== Homo sapiens TTLL5 (Tubulin polyglutamylase TTLL5) [Q6EMB2] ==

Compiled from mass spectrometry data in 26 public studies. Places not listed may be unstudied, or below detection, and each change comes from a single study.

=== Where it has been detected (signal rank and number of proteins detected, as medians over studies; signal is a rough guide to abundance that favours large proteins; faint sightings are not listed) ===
- Merkel cell carcinoma xenograft tumor (Homo sapiens with Mus musculus) [#2500 of 11000 (1 study)]
- iPSC-derived macrophages [#2700 of 5300 (1 study)]
- 2-cell embryo [#3300 of 6100 (1 study)]
- LP-1 cells [#3900 of 8100 (1 study)]
- OPM-2 cells [#4100 of 8100 (1 study)]
- germinal vesicle oocytes [#3600 of 6000 (1 study)]
- gastric cancer cell lines [#4200 of 7500 (1 study)]
- BT-549 cells [#4400 of 7500 (1 study)]
- D283 Med cells [#5200 of 9600 (1 study)]
- HEK293T cells [#4400 of 6300 (1 study)]
- COR-L24 cells [#5700 of 8500 (1 study)]
- LS180 cells [#6600 of 11000 (1 study)]

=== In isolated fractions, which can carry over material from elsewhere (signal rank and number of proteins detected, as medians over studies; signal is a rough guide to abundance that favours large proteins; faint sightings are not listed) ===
- C91/PL cells, virions (Homo sapiens with Human T-lymphotropic virus 1) [#600 of 2100 (1 study)]

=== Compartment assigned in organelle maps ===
- centrosome [HEK293 cells]

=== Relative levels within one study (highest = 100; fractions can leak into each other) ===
- T47D cells 100, MCF7 cells 91, HCC38 cells 73, HCC1143 cells 58, down to HCC1419 cells 55

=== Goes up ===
- ITM2B knockdown vs control — migrasomes purified from human 786-O renal carcinoma cells — 2.1× (n=3)
- day 7 of neuronal differentiation vs undifferentiated iPSCs — human KOLF2.1J iPSCs differentiated into neurons in culture — 3.1× (n=5)
- large cell neuroendocrine carcinoma vs adenocarcinoma — early-stage non-small cell lung cancer tumours — 2.1× (n=10)
- long-term estrogen deprivation vs parental regular medium — human MCF7 breast cancer cells — 1.7× (n=3)

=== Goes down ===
- DMAG-17 (3 days) vs untreated — proliferative early-passage human IMR90 lung fibroblasts — quantified only in untreated (n=3)
- serum starvation (0.01% FBS, 1 day) vs complete medium — proliferative early-passage human IMR90 lung fibroblasts — quantified only in untreated (n=3)
- day 2 vs day 0 of neuronal differentiation — H9 human embryonic stem cells differentiating into induced neurons by NGN2 induction — 1.4× (n=2)
- day 4 vs day 0 of neuronal differentiation — H9 human embryonic stem cells differentiating into induced neurons by NGN2 induction — 1.6× (n=2)
- day 6 vs day 0 of neuronal differentiation — H9 human embryonic stem cells differentiating into induced neurons by NGN2 induction — 1.6× (n=2)
- day 8 vs day 0 of neuronal differentiation — H9 human embryonic stem cells differentiating into induced neurons by NGN2 induction — 1.8× (n=2); this study has 2 more such comparisons
- WEHI-092 (6 h) vs DMSO — human MDA-MB-231 breast cancer cells — 2.6× (n=5)
- IFN-γ (48 h) vs no IFN-γ, both with negative control siRNA — human NCI-H1944 lung adenocarcinoma cells — 1.3× (n=3)
- IFN-γ (24 h) vs no IFN-γ, both with PTP4A1 siRNA — human NCI-H1944 lung adenocarcinoma cells — 1.3× (n=3)
- 5 uM brequinar (24 h) vs DMSO — human PaTu-8988T pancreatic cancer cells — 1.6× (n=3)
- CTCF degradation by IAA (24 h) vs untreated — human SEM B-cell acute lymphoblastic leukemia cells carrying an auxin-inducible degron on CTCF — 1.3× (n=3)

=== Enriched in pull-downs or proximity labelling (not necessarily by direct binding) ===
- GFP-PRICKLE1 pull-down vs GFP alone — anti-GFP pull-downs from human MDA-MB-231 breast cancer cells stably expressing GFP or GFP-PRICKLE1 — quantified only in GFP-PRICKLE1 (n=2)

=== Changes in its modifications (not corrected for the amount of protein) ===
- S433 phosphorylation (Q6EMB2): 30 min anti-IgM stimulation vs unstimulated, both with DMSO solvent — human BL-2 Burkitt lymphoma cells — 1.3× higher (n=2)
- T1055 phosphorylation (Q6EMB2): 10% serum (10 min) vs untreated — human DLD-1 cells — 5.1× lower (n=4)